## Mus musculus Bmp15 – Bone morphogenetic protein 15 [Q9Z0L4]

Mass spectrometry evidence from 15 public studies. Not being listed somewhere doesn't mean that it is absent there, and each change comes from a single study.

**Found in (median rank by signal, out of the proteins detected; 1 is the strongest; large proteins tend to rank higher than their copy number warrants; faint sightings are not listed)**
MII oocytes: #680 of 3800 (4 studies, 480 to 1100)
oocytes: #510 of 1800 (6 studies, 100 to 1000)
metaphase II oocytes: #980 of 1600 (1 study)
late 1-cell embryo: #1900 of 5200 (2 studies, 1100 to 2600)
2-cell embryo: #1300 of 2200 (1 study)
late 2-cell embryo: #2000 of 5200 (2 studies, 1600 to 2500)
germinal vesicle oocytes: #1800 of 3800 (2 studies, 900 to 2700)
1-cell embryo: #1500 of 2500 (1 study)
oocytes and preimplantation embryos: #1600 of 2600 (1 study)
full-grown oocytes: #1900 of 3200 (2 studies, 900 to 2900)

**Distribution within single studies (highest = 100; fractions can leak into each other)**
MII oocytes 100, late 2-cell embryo 29, late 1-cell embryo 28
MII oocytes 100, late 1-cell embryo 66, late 2-cell embryo 39, 4-cell embryo 22, down to blastocyst 7

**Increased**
postnatal day 15 vs day 10 [oocytes isolated from mouse ovaries]: quantified only in P15 (n=6)
postnatal day 21 vs day 15 [oocytes isolated from mouse ovaries]: 1.8-fold (n=6)

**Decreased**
4-cell embryo vs late 2-cell embryo [mouse oocytes and preimplantation embryos]: 1.7-fold (n=3)
8-cell embryo vs 4-cell embryo [mouse oocytes and preimplantation embryos]: 2.1-fold (n=3)
blastocyst vs full-grown oocyte [blastocysts from C57BL/6J female x PWK/PhJ male mice, cultured in vitro from 8-cell embryos vs full-grown oocytes of C57BL/6J female mice]: quantified only in Full-grown oocyte (n=2)
untreated culture for 12 h vs 0 h [cultured early preimplantation embryos of mice]: 4.1-fold (n=2)
late 1-cell embryos vs MII oocytes [late 1-cell embryos of B6D2F1 mice vs metaphase II oocytes of B6D2F1 mice]: 3.5-fold (n=2)
late 2-cell embryo vs late 1-cell embryo [mouse oocytes and preimplantation embryos]: 1.7-fold (n=3)